C4B63_133g44 (Putative 60S ribosomal protein L14), Trypanosoma cruzi [A0A2V2UPV0]

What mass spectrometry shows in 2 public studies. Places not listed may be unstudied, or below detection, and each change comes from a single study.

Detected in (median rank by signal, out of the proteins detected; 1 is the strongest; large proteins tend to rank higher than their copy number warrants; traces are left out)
• trypomastigotes [#220 of 2300 (1 study)]
• cultured cells [#1500 of 3200 (1 study)]

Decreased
• Trypanosoma cruzi Sylvio X10 metacyclic trypomastigotes purified from culture vs Trypanosoma cruzi Sylvio X10 epimastigotes from axenic culture | metacyclic trypomastigotes vs epimastigotes | 13x (n=4)
• Trypanosoma cruzi Sylvio X10 amastigotes purified from infected H9-C2 cardiomyocyte cultures vs Trypanosoma cruzi Sylvio X10 epimastigotes from axenic culture | amastigotes vs epimastigotes | 4.2x (n=4)
• Trypanosoma cruzi Sylvio X10 cell culture-derived trypomastigotes from infected H9-C2 cardiomyocyte cultures vs Trypanosoma cruzi Sylvio X10 epimastigotes from axenic culture | cell-derived trypomastigotes vs epimastigotes | 1.8x (n=4)